Title: UDP-N-acetylmuramoyl-tripeptide--D-alanyl-D-alanine ligase (murF) in Pseudomonas aeruginosa

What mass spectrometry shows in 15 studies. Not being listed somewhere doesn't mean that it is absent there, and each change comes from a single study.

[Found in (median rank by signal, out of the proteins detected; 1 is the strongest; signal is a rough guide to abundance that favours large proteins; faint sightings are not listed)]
• pellicle biofilm	#330 of 1800 (1 study)
• cultured cells (Pseudomonas aeruginosa with Pseudomonas phage WCHPA-P1)	#570 of 3400 (1 study)
• cultured cells	#780 of 2800 (13 studies, middle half 690 to 950)
• cultured cells (Pseudomonas aeruginosa with Pseudomonas phage phiKZ)	#1000 of 3000 (2 studies, 800 to 1300)
• intracellular in epithelial cells (Pseudomonas aeruginosa with Homo sapiens)	#2000 of 4200 (1 study)

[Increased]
• oxaborole-resistant mutant 5 vs wild type [Pseudomonas aeruginosa cultured in LB medium to early stationary phase]: 1.5-fold (n=4)
• oxaborole-resistant mutant 7 vs wild type [Pseudomonas aeruginosa cultured in LB medium to early stationary phase]: 1.5-fold (n=4)
• oxaborole-resistant mutant 11 vs wild type [Pseudomonas aeruginosa cultured in LB medium to early stationary phase]: 1.8-fold (n=4)